## VPS53 VPS53 subunit of GARP complex, Chlorocebus sabaeus [A0A0D9RP99]

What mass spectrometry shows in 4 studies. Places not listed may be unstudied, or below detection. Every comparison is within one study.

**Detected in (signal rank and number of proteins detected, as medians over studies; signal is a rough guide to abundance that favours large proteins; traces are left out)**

Vero E6 cells  no. 1700 of 5100 (2 studies, 800 to 2600)
COS-7 cells  no. 3100 of 7900 (1 study)
Vero E6 cells (Chlorocebus sabaeus with Severe acute respiratory syndrome coronavirus 2)  no. 2600 of 4400 (3 studies, 1000 to 2700)